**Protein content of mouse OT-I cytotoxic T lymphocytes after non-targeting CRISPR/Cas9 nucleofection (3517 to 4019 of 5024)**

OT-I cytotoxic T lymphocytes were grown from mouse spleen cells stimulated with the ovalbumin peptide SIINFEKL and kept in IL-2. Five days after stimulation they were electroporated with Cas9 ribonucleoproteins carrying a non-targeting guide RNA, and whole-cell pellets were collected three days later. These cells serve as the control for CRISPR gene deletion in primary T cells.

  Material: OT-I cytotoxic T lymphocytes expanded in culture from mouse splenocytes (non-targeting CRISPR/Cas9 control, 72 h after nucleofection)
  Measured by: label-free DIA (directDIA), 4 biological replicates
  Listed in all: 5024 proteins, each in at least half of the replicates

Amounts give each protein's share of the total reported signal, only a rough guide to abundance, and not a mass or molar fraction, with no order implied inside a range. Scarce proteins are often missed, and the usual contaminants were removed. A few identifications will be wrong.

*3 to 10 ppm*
gene name	protein name
Aamp	Angio-associated migratory protein
Abcc1	Multidrug resistance-associated protein 1
Abcd3	ATP-binding cassette sub-family D member 3
Abhd12	Lysophosphatidylserine lipase ABHD12
Abhd16a	Phosphatidylserine lipase ABHD16A
Abraxas2	BRISC complex subunit Abraxas 2
Acot2	Acyl-coenzyme A thioesterase 2, mitochondrial
Acox3	Peroxisomal acyl-coenzyme A oxidase 3
Acp5	Tartrate-resistant acid phosphatase type 5
Acsl3	Fatty acid CoA ligase Acsl3
Actr5	Actin-related protein 5
Acy1	Aminoacylase-1
Adam8	Disintegrin and metalloproteinase domain-containing protein 8
Adap1	ArfGAP with dual PH domains 1
Adissp	Adipose-secreted signaling protein
Aen	Apoptosis-enhancing nuclease
Agfg2	Arf-GAP domain and FG repeat-containing protein 2
Akap1	A-kinase anchor protein 1, mitochondrial
Akr1b10	Aldo-keto reductase family 1, member B10 (aldose reductase)
Alcam	CD166 antigen
Aldh4a1	Delta-1-pyrroline-5-carboxylate dehydrogenase, mitochondrial
Alg2	Alpha-1,3/1,6-mannosyltransferase ALG2
Alkbh3	Alpha-ketoglutarate-dependent dioxygenase alkB homolog 3
Ankzf1	tRNA endonuclease ANKZF1
Anln	Anillin
Ano10	Anoctamin-10
Arfgef1	Brefeldin A-inhibited guanine nucleotide-exchange protein 1
Arid2	AT-rich interactive domain-containing protein 2
Arl6ip6	ADP-ribosylation factor-like protein 6-interacting protein 6
Armc1	Armadillo repeat-containing protein 1
Armt1	Damage-control phosphatase ARMT1
Ascc2	Activating signal cointegrator 1 complex subunit 2
Asf1a	Histone chaperone ASF1A
Atf7ip	Activating transcription factor 7-interacting protein 1
Atg2b	Autophagy-related protein 2 homolog B
Atg4b	Cysteine protease ATG4B
Atg5	Autophagy protein 5
Atl2	Atlastin-2
Atm	Serine-protein kinase ATM
Atp5if1	ATPase inhibitor, mitochondrial
Atp6ap1	V-type proton ATPase subunit S1
Atp6v0a2	V-type proton ATPase 116 kDa subunit a 2
Atpaf2	ATP synthase mitochondrial F1 complex assembly factor 2
Aven	Cell death regulator Aven
B4galt1	Beta-1,4-galactosyltransferase 1
Bcl11b	B-cell lymphoma/leukemia 11B
Becn1	Beclin-1
Birc5	Baculoviral IAP repeat-containing protein 5
Brd7	Bromodomain-containing protein 7
C4b	Complement C4-B
Cactin	Splicing factor Cactin
Casp2	Caspase-2
Casp7	Caspase-7
Cbll1	E3 ubiquitin-protein ligase Hakai
Ccdc51	Mitochondrial potassium channel
Ccnd3	G1/S-specific cyclin-D3
Ccnh	Cyclin-H
Ccnl2	Cyclin-L2
Cd160	CD160 antigen
Cd226	CD226 antigen
Cd69	Early activation antigen CD69
Cd96	T-cell surface protein tactile
Cdan1	Codanin-1
Cdc42se2	CDC42 small effector protein 2
Cdc45	Cell division control protein 45 homolog
Cdca2	Cell division cycle-associated protein 2
Cdk13	Cyclin-dependent kinase 13
Cenpa	Histone H3-like centromeric protein A
Cenpc	Centromere protein C
Cep170	Centrosomal protein of 170 kDa
Cetn1	Centrin-1
Cetn2	Centrin-2
Chchd4	Mitochondrial intermembrane space import and assembly protein 40
Chchd6	MICOS complex subunit Mic25
Chm	Rab proteins geranylgeranyltransferase component A 1
Churc1	Protein Churchill
Ciao2a	Cytosolic iron-sulfur assembly component 2A
Cirbp	Cold-inducible RNA-binding protein
Cks2	Cyclin-dependent kinases regulatory subunit 2
Clcc1	Chloride channel CLIC-like protein 1
Clcn3	H(+)/Cl(-) exchange transporter 3
Clec2d	C-type lectin domain family 2 member D
Cmc1	COX assembly mitochondrial protein homolog
Cmtm6	CKLF-like MARVEL transmembrane domain-containing protein 6
Cnot4	CCR4-NOT transcription complex subunit 4
Cnpy3	Protein canopy homolog 3
Cntrl	Centriolin
Cog2	Conserved oligomeric Golgi complex subunit 2
Cog3	Conserved oligomeric Golgi complex subunit 3
Cog8	Conserved oligomeric Golgi complex subunit 8
Coil	Coilin
Cops7b	COP9 signalosome complex subunit 7b
Coq9	Ubiquinone biosynthesis protein COQ9, mitochondrial
Cox17	Cytochrome c oxidase copper chaperone
Cox20	Cytochrome c oxidase assembly protein COX20, mitochondrial
Cox7a2l	Cytochrome c oxidase subunit 7A2-like, mitochondrial
Cpt1a	Carnitine O-palmitoyltransferase 1, liver isoform
Crk	Adapter molecule crk
Crmp1	Dihydropyrimidinase-related protein 1
Cryzl1	Quinone oxidoreductase-like protein 1
Csnk1g1	Casein kinase I isoform gamma-1
Cst3	Cystatin-C
Cst7	Cystatin-F
Ctla4	Cytotoxic T-lymphocyte protein 4
Cxxc1	CXXC-type zinc finger protein 1
Cyb5r1	NADH-cytochrome b5 reductase 1
Dapk2	Death-associated protein kinase 2
Dcaf5	DDB1- and CUL4-associated factor 5
Dctn6	Dynactin subunit 6
Dda1	DET1- and DDB1-associated protein 1
Ddb2	DNA damage-binding protein 2
Ddx19b	DEAD (Asp-Glu-Ala-Asp) box polypeptide 19b
Ddx28	Probable ATP-dependent RNA helicase DDX28
Ddx55	ATP-dependent RNA helicase DDX55
Dennd2d	DENN domain-containing protein 2D
Dennd4b	DENN domain-containing protein 4B
Dffa	DNA fragmentation factor subunit alpha
Dhx57	Putative ATP-dependent RNA helicase DHX57
Dlg1	Disks large homolog 1
Dmap1	DNA methyltransferase 1-associated protein 1
Dnaaf10	Dynein axonemal assembly factor 10
Dnajc1	DnaJ homolog subfamily C member 1
Dpcd	Protein DPCD
Dph5	Diphthine methyl ester synthase
Dph7	Diphthine methyltransferase
Dpy19l1	Protein C-mannosyl-transferase DPY19L1
Dync1li2	Cytoplasmic dynein 1 light intermediate chain 2
Eef1akmt1	EEF1A lysine methyltransferase 1
Eef1akmt4-Ece2/Eef1akmt4	EEF1AKMT4-ECE2 readthrough transcript protein
Eipr1	EARP and GARP complex-interacting protein 1
Elf4	ETS-related transcription factor Elf-4
Elmo2	Engulfment and cell motility protein 2
Elovl1	Very long chain fatty acid elongase 1
Elp5	Elongator complex protein 5
Enpp4	Bis(5'-adenosyl)-triphosphatase enpp4
Entpd5	Ectonucleoside triphosphate diphosphohydrolase 5
Eogt	EGF domain-specific O-linked N-acetylglucosamine transferase
Ep300	Histone acetyltransferase p300
Ep400	E1A-binding protein p400
Epm2aip1	EPM2A-interacting protein 1
Erbin	Erbin
Erg28	Ergosterol biosynthetic protein 28 homolog
Ergic3	Endoplasmic reticulum-Golgi intermediate compartment protein 3
Ero1b	ERO1-like protein beta
Ess2	Splicing factor ESS-2 homolog
Ets1	Protein C-ets-1
Exoc8	Exocyst complex component 8
Fahd2a	Oxaloacetate tautomerase Fahd2a, mitochondrial
Fam111a	Serine protease FAM111A
Fam133b	Protein FAM133B
Fam76b	Protein FAM76B
Fbxo22	F-box only protein 22
Fdft1	Squalene synthase
Fgd3	FYVE, RhoGEF and PH domain-containing protein 3
Fgfr1op2	FGFR1 oncogene partner 2 homolog
Fndc3a	Fibronectin type-III domain-containing protein 3A
Fosl2	Fos-related antigen 2
Fsaf1	40S small subunit processome assembly factor 1
Fuca1	Tissue alpha-L-fucosidase
Fut8	Alpha-(1,6)-fucosyltransferase
Gadd45gip1	Large ribosomal subunit protein mL64
Gbp5	Guanylate-binding protein 5
Gcc2	GRIP and coiled-coil domain-containing protein 2
Gclc	Glutamate--cysteine ligase catalytic subunit
Gdi1	Rab GDP dissociation inhibitor alpha
Gem	GTP-binding protein GEM
Gfm2	Ribosome-releasing factor 2, mitochondrial
Ggps1	Geranylgeranyl pyrophosphate synthase
Gid8	Glucose-induced degradation protein 8 homolog
Gimap3	GTPase IMAP family member 3
Gins1	DNA replication complex GINS protein PSF1
Gipc1	PDZ domain-containing protein GIPC1
Gle1	mRNA export factor GLE1
Gmeb2	Glucocorticoid modulatory element-binding protein 2
Gna11	Guanine nucleotide-binding protein subunit alpha-11
Golgb1	Golgi autoantigen, golgin subfamily b, macrogolgin 1
Golph3	Golgi phosphoprotein 3
Gosr2	Golgi SNAP receptor complex member 2
Gpalpp1	GPALPP motifs-containing protein 1
Gpatch11	G patch domain-containing protein 11
Gpatch8	G patch domain-containing protein 8
Gss	Glutathione synthetase
Gtf2h4	General transcription factor IIH subunit 4
Gtf3c3	General transcription factor IIIC, polypeptide 3
Gzme	Granzyme E
H2-Q8	H-2 class I histocompatibility antigen, Q8 alpha chain
H2-T23	H-2 class I histocompatibility antigen, D-37 alpha chain
H2bc26	Histone H2B type 3-B
H6pd	GDH/6PGL endoplasmic bifunctional protein
Hagh	Hydroxyacylglutathione hydrolase, mitochondrial
Haus3	HAUS augmin-like complex subunit 3
Haus7	HAUS augmin-like complex subunit 7
Hcfc2	Host cell factor 2
Heatr6	HEAT repeat-containing protein 6
Helz	Probable helicase with zinc finger domain
Herc2	E3 ubiquitin-protein ligase HERC2
Herpud1	Homocysteine-responsive endoplasmic reticulum-resident ubiquitin-like domain member 1 protein
Hexa	Beta-hexosaminidase subunit alpha
Hscb	Iron-sulfur cluster co-chaperone protein HscB
Hsd17b11	Estradiol 17-beta-dehydrogenase 11
Icam1	Intercellular adhesion molecule 1
Icos	Inducible T-cell costimulator
Idh1	Isocitrate dehydrogenase [NADP] cytoplasmic
Ifrd1	Interferon-related developmental regulator 1
Ints12	Integrator complex subunit 12
Ipo8	Importin-8
Irak4	Interleukin-1 receptor-associated kinase 4
Ireb2	Iron-responsive element-binding protein 2
Irf8	Interferon regulatory factor 8
Iscu	Iron-sulfur cluster assembly enzyme ISCU
Itga6	Integrin alpha-6
Kif20b	Kinesin-like protein KIF20B
Kifbp	KIF-binding protein
Kin	DNA/RNA-binding protein KIN17
Klc2	Kinesin light chain 2
Klhdc4	Kelch domain-containing protein 4
Klhl25	Kelch-like protein 25
Lage3	EKC/KEOPS complex subunit Lage3
Lamtor2	Ragulator complex protein LAMTOR2
Lcmt1	Leucine carboxyl methyltransferase 1
Ldhb	L-lactate dehydrogenase B chain
Limd1	LIM domain-containing protein 1
Lipa	Lysosomal acid lipase/cholesteryl ester hydrolase
Lrch1	Leucine-rich repeat and calponin homology domain-containing protein 1
Lsm11	U7 snRNA-associated Sm-like protein LSm11
Lsm5	U6 snRNA-associated Sm-like protein LSm5
Ltb4r	Leukotriene B4 receptor 1
Ly75	Lymphocyte antigen 75
Maz	Myc-associated zinc finger protein
Mccc1	Methylcrotonoyl-CoA carboxylase subunit alpha, mitochondrial
Med12	Mediator of RNA polymerase II transcription subunit 12
Med14	Mediator of RNA polymerase II transcription subunit 14
Med16	Mediator of RNA polymerase II transcription subunit 16
Med17	Mediator of RNA polymerase II transcription subunit 17
Med24	Mediator of RNA polymerase II transcription subunit 24
Men1	Menin
Mettl3	N(6)-adenosine-methyltransferase catalytic subunit METTL3
Mff	Mitochondrial fission factor
Mgat1	Alpha-1,3-mannosyl-glycoprotein 2-beta-N-acetylglucosaminyltransferase
Mms22l	Protein MMS22-like
Mmtag2	Multiple myeloma tumor-associated protein 2 homolog
Mrpl20	Large ribosomal subunit protein bL20m
Mrpl27	Large ribosomal subunit protein bL27m
Mrpl28	Large ribosomal subunit protein bL28m
Mrpl30	Large ribosomal subunit protein uL30m
Mrpl48	Large ribosomal subunit protein mL48
Mrpl55	Large ribosomal subunit protein mL55
Mrps10	Small ribosomal subunit protein uS10m
Mrps18a	Large ribosomal subunit protein mL66
Mrps21	Small ribosomal subunit protein bS21m
Mrps24	Small ribosomal subunit protein uS3m
Mrps25	Small ribosomal subunit protein mS25
Msi2	RNA-binding protein Musashi homolog 2
Msra	Mitochondrial peptide methionine sulfoxide reductase
Mtch1	Mitochondrial carrier homolog 1
Mtco1	Cytochrome c oxidase subunit 1
Mtmr1	Phosphatidylinositol-3-phosphate phosphatase MTMR1
Mtmr3	Phosphatidylinositol-3,5-bisphosphate 3-phosphatase MTMR3
Mtmr6	Phosphatidylinositol-3,5-bisphosphate 3-phosphatase MTMR6
Mtnd1	NADH-ubiquinone oxidoreductase chain 1
Mtnd4	NADH-ubiquinone oxidoreductase chain 4
Mvb12a	Multivesicular body subunit 12A
Mzt2	Mitotic-spindle organizing protein 2
Nacc1	Nucleus accumbens-associated protein 1
Naf1	H/ACA ribonucleoprotein complex non-core subunit NAF1
Naglu	Alpha-N-acetylglucosaminidase
Nat2	Arylamine N-acetyltransferase 2
Ncaph2	Condensin-2 complex subunit H2
Ndc80	Kinetochore protein NDC80 homolog
Ndufb8	NADH dehydrogenase [ubiquinone] 1 beta subcomplex subunit 8, mitochondrial
Ndufc2	NADH dehydrogenase [ubiquinone] 1 subunit C2
Ndufs5	NADH dehydrogenase [ubiquinone] iron-sulfur protein 5
Nenf	Neudesin
Nfrkb	Nuclear factor related to kappa-B-binding protein
Nfya	Nuclear transcription factor Y subunit alpha
Nfyc	Nuclear transcription factor Y subunit gamma
Nipsnap3b	Protein NipSnap homolog 3B
Nkap	NF-kappa-B-activating protein
Nkrf	NF-kappa-B-repressing factor
Nktr	NK-tumor recognition protein
Notch1	Neurogenic locus notch homolog protein 1
Nsmce2	E3 SUMO-protein ligase NSE2
Nsmce3	Non-structural maintenance of chromosomes element 3 homolog
Nsmce4a	Non-structural maintenance of chromosomes element 4
Nt5c3a	Cytosolic 5'-nucleotidase 3A
Nxt1	NTF2-related export protein 1
Oard1	ADP-ribose glycohydrolase OARD1
Obi1	ORC ubiquitin ligase 1
Orc3	Origin recognition complex subunit 3
Os9	Protein OS-9
Osbpl9	Oxysterol-binding protein-related protein 9
Ovca2	Esterase OVCA2
Oxa1l	Mitochondrial inner membrane protein OXA1L
Pag1	Phosphoprotein associated with glycosphingolipid-enriched microdomains 1
Papss1	Bifunctional 3'-phosphoadenosine 5'-phosphosulfate synthase 1
Parp10	Protein mono-ADP-ribosyltransferase PARP10
Parp3	Protein mono-ADP-ribosyltransferase PARP3
Pcbd2	Pterin-4-alpha-carbinolamine dehydratase 2
Pcif1	mRNA (2'-O-methyladenosine-N(6)-)-methyltransferase
Pdcl	Phosducin-like protein
Pdlim5	PDZ and LIM domain protein 5
Pdp2	[Pyruvate dehydrogenase [acetyl-transferring]]-phosphatase 2, mitochondrial
Pfkfb3	6-phosphofructo-2-kinase/fructose-2,6-biphosphatase 3
Phf14	PHD finger protein 14
Phf23	PHD finger protein 23
Phf3	PHD finger protein 3
Phf8	Histone lysine demethylase PHF8
Phip	PH-interacting protein
Pias1	E3 SUMO-protein ligase PIAS1
Pik3ap1	Phosphoinositide 3-kinase adapter protein 1
Pik3c3	Phosphatidylinositol 3-kinase catalytic subunit type 3
Pip4k2b	Phosphatidylinositol 5-phosphate 4-kinase type-2 beta
Pip4k2c	Phosphatidylinositol 5-phosphate 4-kinase type-2 gamma
Pla2g15	Lysosomal phospholipase A and acyltransferase
Plaat3	Phospholipase A and acyltransferase 3
Plek	Pleckstrin
Pmf1	Polyamine-modulated factor 1
Pnpo	Pyridoxine-5'-phosphate oxidase
Pofut1	GDP-fucose protein O-fucosyltransferase 1
Pole2	DNA polymerase epsilon subunit 2
Polr2l	DNA-directed RNA polymerases I, II, and III subunit RPABC5
Polr3a	DNA-directed RNA polymerase subunit
Polr3b	DNA-directed RNA polymerase III subunit RPC2
Pomp	Proteasome maturation protein
Ppp1r12c	Protein phosphatase 1 regulatory subunit 12C
Ppp1r9b	Neurabin-2
Ppp3cc	Serine/threonine-protein phosphatase 2B catalytic subunit gamma isoform
Praf2	PRA1 family protein 2
Prcc	Papillary Renal Cell carcinoma (Translocation-associated)
Prkab1	5'-AMP-activated protein kinase subunit beta-1
Prkrip1	PRKR-interacting protein 1
Prpf39	Pre-mRNA-processing factor 39
Prr11	Proline-rich protein 11
Prune1	Exopolyphosphatase PRUNE1
Psmd10	26S proteasome non-ATPase regulatory subunit 10
Ptcd2	Pentatricopeptide repeat-containing protein 2, mitochondrial
Ptges2	Prostaglandin E synthase 2
Ptgr2	Prostaglandin reductase 2
Ptpmt1	Phosphatidylglycerophosphatase and protein-tyrosine phosphatase 1
Ptpra	Receptor-type tyrosine-protein phosphatase alpha
Pts	6-pyruvoyl tetrahydrobiopterin synthase
Pttg1	Securin
Q3TQI7	Splicing factor C9orf78 homolog
Q3U6N9	UPF0488 protein C8orf33 homolog
Q9CRC3	UPF0235 protein C15orf40 homolog
Rabl6	Rab-like protein 6
Ralgapb	Ral GTPase-activating protein subunit beta
Ramac	RNA guanine-N7 methyltransferase activating subunit
Rassf1	Ras association domain-containing protein 1
Rbm33	RNA-binding protein 33
Rcn3	Reticulocalbin-3
Recql	ATP-dependent DNA helicase Q1
Reep4	Receptor expression-enhancing protein 4
Retreg1	Reticulophagy regulator 1
Rfk	Riboflavin kinase
Rgs19	Regulator of G-protein signaling 19
Rhot1	Mitochondrial Rho GTPase 1
Rilpl2	RILP-like protein 2
Rin3	Ras and Rab interactor 3
Rnf2	E3 ubiquitin-protein ligase RING2
Rnf31	E3 ubiquitin-protein ligase RNF31
Rpe	Ribulose-phosphate 3-epimerase
Rpp25l	Ribonuclease P protein subunit p25-like protein
Rpp38	Ribonuclease P protein subunit p38
Rpp40	Ribonuclease P protein subunit p40
Rps6ka5	Ribosomal protein S6 kinase alpha-5
Rptor	Regulatory-associated protein of mTOR
Rsbn1	Lysine-specific demethylase 9
Rsrc1	Serine/Arginine-related protein 53
Scamp2	Secretory carrier-associated membrane protein 2
Sco2	Protein SCO2 homolog, mitochondrial
Scpep1	Retinoid-inducible serine carboxypeptidase
Scrn2	Secernin-2
Selenos	Selenoprotein S
Selenot	Thioredoxin reductase-like selenoprotein T
Selplg	P-selectin glycoprotein ligand 1
Serhl	Serine hydrolase-like protein
Serinc3	Serine incorporator 3
Setd1a	Histone-lysine N-methyltransferase SETD1A
Setd7	Histone-lysine N-methyltransferase SETD7
Shoc2	Leucine-rich repeat protein SHOC-2
Sirt1	NAD-dependent protein deacetylase sirtuin-1
Sit1	Signaling threshold-regulating transmembrane adapter 1
Skap1	Src kinase-associated phosphoprotein 1
Sla2	Src-like-adapter 2
Slain2	SLAIN motif-containing protein 2
Slc33a1	Acetyl-coenzyme A transporter 1
Slc35a2	UDP-galactose translocator
Slc38a2	Sodium-coupled neutral amino acid symporter 2
Slc39a7	Zinc transporter SLC39A7
Slc4a7	Sodium bicarbonate cotransporter 3
Slc6a6	Sodium- and chloride-dependent taurine transporter
Slfn9	Schlafen family member 9
Slu7	Pre-mRNA-splicing factor SLU7
Smap1	Stromal membrane-associated protein 1
Smg6	Telomerase-binding protein EST1A
Smg8	Nonsense-mediated mRNA decay factor SMG8
Smg9	Nonsense-mediated mRNA decay factor SMG9
Smn1	Survival motor neuron protein
Smpd1	Sphingomyelin phosphodiesterase
Snap47	Synaptosomal-associated protein 47
Snapin	SNARE-associated protein Snapin
Snx18	Sorting nexin-18
Sp2	Transcription factor Sp2
Sp3	Transcription factor Sp3
Spast	Spastin
Spc24	Kinetochore protein Spc24
Spg7	Mitochondrial inner membrane m-AAA protease component paraplegin
Spryd4	SPRY domain-containing protein 4
Spty2d1	Protein SPT2 homolog
Srcap	Snf2-related CREBBP activator protein
Srfbp1	Serum response factor-binding protein 1
Srgap2	SLIT-ROBO Rho GTPase-activating protein 2
Ss18	Protein SSXT
Stambpl1	AMSH-like protease
Strn3	Striatin-3
Stx18	Syntaxin-18
Stx4	Syntaxin-4
Stx5	Syntaxin-5
Surf1	Surfeit locus protein 1
Surf2	Surfeit locus protein 2
Sytl2	Synaptotagmin-like protein 2
Tab1	TGF-beta-activated kinase 1 and MAP3K7-binding protein 1
Taf10	Transcription initiation factor TFIID subunit 10
Taf4	TATA-box-binding protein-associated factor 4
Taf5	Transcription initiation factor TFIID subunit 5
Taf6	Transcription initiation factor TFIID subunit 6
Taok1	Serine/threonine-protein kinase TAO1
Tarbp2	RISC-loading complex subunit TARBP2
Tbc1d10b	TBC1 domain family member 10B
Tbc1d17	TBC1 domain family member 17
Tbc1d2b	TBC1 domain family member 2B
Tbcel	Tubulin-specific chaperone cofactor E-like protein
Tbx21	T-box transcription factor TBX21
Tcf25	Ribosome quality control complex subunit TCF25
Tdp1	Tyrosyl-DNA phosphodiesterase 1
Tdp2	Tyrosyl-DNA phosphodiesterase 2
Tdrd3	Tudor domain-containing protein 3
Tecpr1	Tectonin beta-propeller repeat-containing protein 1
Terf2	Telomeric repeat-binding factor 2
Tfb1m	Dimethyladenosine transferase 1, mitochondrial
Tgfb1	Transforming growth factor beta-1 proprotein
Thg1l	Probable tRNA(His) guanylyltransferase
Tigar	Fructose-2,6-bisphosphatase TIGAR
Timm10	Mitochondrial import inner membrane translocase subunit Tim10
Tmed4	Transmembrane emp24 domain-containing protein 4
Tmem167a	Protein kish-A
Tmem87a	Transmembrane protein 87A
Tmppe	Transmembrane protein with metallophosphoesterase domain
Tnfaip8l2	Tumor necrosis factor alpha-induced protein 8-like protein 2
Toe1	Target of EGR1 protein 1
Tollip	Toll-interacting protein
Tom1	Target of Myb1 membrane trafficking protein
Top3b	DNA topoisomerase 3-beta-1
Tox4	TOX high mobility group box family member 4
Trabd	TraB domain-containing protein
Traf2	TNF receptor-associated factor 2
Trappc6b	Trafficking protein particle complex subunit 6B
Trim33	E3 ubiquitin-protein ligase TRIM33
Trim5	Tripartite motif-containing 5
Trim56	E3 ubiquitin-protein ligase TRIM56
Tspo	Translocator protein
Ttc4	Tetratricopeptide repeat protein 4
Ttpal	Alpha-tocopherol transfer protein-like
Tubgcp4	Gamma-tubulin complex component 4
Txnl4a	Thioredoxin-like protein 4A
Ube2h	Ubiquitin-conjugating enzyme E2 H
Ubp1	Upstream-binding protein 1
Uchl1	Ubiquitin carboxyl-terminal hydrolase isozyme L1
Unc119	Protein unc-119 homolog A
Uri1	Unconventional prefoldin RPB5 interactor
Usp36	Ubiquitin carboxyl-terminal hydrolase 36
Usp38	Ubiquitin carboxyl-terminal hydrolase 38
Usp48	Ubiquitin carboxyl-terminal hydrolase 48
Vamp7	Vesicle-associated membrane protein 7
Vcl	Vinculin
Vipas39	Spermatogenesis-defective protein 39 homolog
Vmp1	Vacuole membrane protein 1
Vps18	Vacuolar protein sorting-associated protein 18 homolog
Vps39	Vam6/Vps39-like protein
Vps45	Vacuolar protein sorting-associated protein 45
Vps4a	Vacuolar protein sorting-associated protein 4A
Vps50	Syndetin
Vps53	Vacuolar protein sorting-associated protein 53 homolog
Vrk3	Serine/threonine-protein kinase VRK3
Vwa8	von Willebrand factor A domain-containing protein 8
Wac	WW domain-containing adapter protein with coiled-coil
Washc1	WASH complex subunit 1
Wbp2	WW domain-binding protein 2
Wdfy1	WD repeat and FYVE domain-containing protein 1
Wdr70	WD repeat-containing protein 70
Yipf3	Protein YIPF3
Yju2	Splicing factor YJU2
Yrdc	Threonylcarbamoyl-AMP synthase
Ythdc1	YTH domain-containing protein 1
Zbtb7a	Zinc finger and BTB domain-containing protein 7A
Zfp36l2	mRNA decay activator protein ZFP36L2
Zfpl1	Zinc finger protein-like 1
Zmynd8	Zinc finger, MYND-type-containing 8
Znf330	Zinc finger protein 330
Znf830	Zinc finger protein 830
Zng1	Zinc-regulated GTPase metalloprotein activator 1
Znhit6	Box C/D snoRNA protein 1